== NSG1 – Protein NSG1, Saccharomyces cerevisiae ==

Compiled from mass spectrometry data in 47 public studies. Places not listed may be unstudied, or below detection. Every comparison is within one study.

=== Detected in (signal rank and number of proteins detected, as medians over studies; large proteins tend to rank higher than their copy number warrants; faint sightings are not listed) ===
- cultured cells | no. 1800 of 3800 (38 studies, middle half 1600 to 2100)

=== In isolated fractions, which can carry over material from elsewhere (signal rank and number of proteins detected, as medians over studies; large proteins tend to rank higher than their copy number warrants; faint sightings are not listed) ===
- cultured cells, ER membranes, Rtn1 immunoisolation | no. 160 of 1600 (1 study)
- cultured cells, 6,000 g pellet | no. 520 of 4000 (1 study)
- cultured cells, carbonate-washed membranes | no. 470 of 2900 (1 study)
- cultured cells, vacuoles | no. 580 of 2100 (1 study)
- cultured cells, vacuolar membrane | no. 690 of 2600 (1 study)
- cultured cells, 3,000 g pellet | no. 900 of 3900 (1 study)
- cultured cells, 1,000 g pellet | no. 1000 of 3900 (1 study)
- cultured cells, 12,000 g pellet | no. 1000 of 3600 (1 study)

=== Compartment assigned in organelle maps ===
- nuclear envelope (UniProt gives endoplasmic reticulum) | yeast cells
- endoplasmic reticulum | yeast cells

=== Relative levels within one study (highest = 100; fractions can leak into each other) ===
- fractions of cultured cells: ER membranes, Rtn1 immunoisolation 100, carbonate-washed membranes 22, crude membranes 8, whole 4
- fractions of cultured cells: 6,000 g pellet 100, 3,000 g pellet 58, 1,000 g pellet 45, 12,000 g pellet 31, down to 24,000 g pellet 8

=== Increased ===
- nitrogen limitation (C/N 30) vs carbon limitation — Saccharomyces cerevisiae chemostat cultures at dilution rate 0.2 per hour — 1.3-fold (n=2)

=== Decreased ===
- 42 °C for 60 min vs 25 °C, Hsf1-depleted Msn2/4-deleted cells — Saccharomyces cerevisiae cells — 1.8-fold (n=3)
- 37 °C for 60 min vs 25 °C, Hsf1-depleted Msn2/4-deleted cells — Saccharomyces cerevisiae cells — 1.7-fold (n=3)
- desiccated and rehydrated soluble fraction vs total lysate — clarified lysate of Saccharomyces cerevisiae BY4742 cells from log-phase culture — 2.9-fold (n=3)

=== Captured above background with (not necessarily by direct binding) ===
- Dhh1-TAP pull-down vs total extract — TAP-tag purifications from Saccharomyces cerevisiae cells vs total protein extract of Saccharomyces cerevisiae cells — 4.9-fold (n=3)
- ALFA-tagged Lcb1 pull-down vs untagged control pull-down — anti-ALFA pull-downs from Saccharomyces cerevisiae cells — 3.8-fold (n=3)
- ALFA-tagged Lcb1 lacking transmembrane helix 1 pull-down vs untagged control pull-down — anti-ALFA pull-downs from Saccharomyces cerevisiae cells — 2.5-fold (n=3)
- Pex3-TurboID pull-down vs control without TurboID, both with 100 µM biotin for 3 h — streptavidin pull-downs from Saccharomyces cerevisiae cells overexpressing Pex3 under the TEF1 promoter, grown in YPAD with biotin — quantified only in Pex3-TurboID (n=3)

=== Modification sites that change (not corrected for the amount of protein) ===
- S37 phosphorylation (P38837): rapamycin for 1 h vs untreated, in npr1 deletion cells — Saccharomyces cerevisiae cells grown in synthetic dextrose complete medium — 1.6-fold lower (n=3)
- S39 phosphorylation (P38837): nitrogen starvation vs exponential growth, wild type — Saccharomyces cerevisiae wild-type cells grown in synthetic dextrose complete medium — 2.9-fold lower (n=6)
- S76 phosphorylation (P38837): nitrogen starvation vs exponential growth, wild type — Saccharomyces cerevisiae wild-type cells grown in synthetic dextrose complete medium — 1.5-fold higher (n=6)